# MRH10.13 (HAD superfamily, subfamily IIIB acid phosphatase) in Arabidopsis thaliana

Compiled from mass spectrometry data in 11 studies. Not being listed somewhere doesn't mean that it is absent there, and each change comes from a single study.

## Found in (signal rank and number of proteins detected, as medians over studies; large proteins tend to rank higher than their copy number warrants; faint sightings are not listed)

leaf trichomes [no. 32 of 940 (1 study)]
leaf [no. 370 of 1500 (6 studies, 260 to 430)]

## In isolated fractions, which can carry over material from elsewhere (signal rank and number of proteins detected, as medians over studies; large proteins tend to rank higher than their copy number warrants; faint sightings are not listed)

leaf nuclei, nuclear extract [no. 11 of 1600 (1 study)]
leaf, thylakoid membranes [no. 220 of 1100 (2 studies, 200 to 250)]

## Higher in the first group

iron deficiency vs control, in rosette leaves of hydroponically grown Arabidopsis thaliana Col-0 plants: 1.6× (n=4)

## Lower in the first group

rof1 rof2 double mutant vs wild type, both at 22 °C, in rof1 rof2 double mutant Arabidopsis thaliana seedlings vs wild-type Arabidopsis thaliana seedlings: 4.7× (n=3)
rof1 rof2 double mutant vs wild type, both after heat acclimation at 37 °C, in rof1 rof2 double mutant Arabidopsis thaliana seedlings vs wild-type Arabidopsis thaliana seedlings: 3.4× (n=3)

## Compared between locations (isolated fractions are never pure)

purified trichomes vs trichome-depleted leaf, in Arabidopsis thaliana: 6.3× higher (n=4)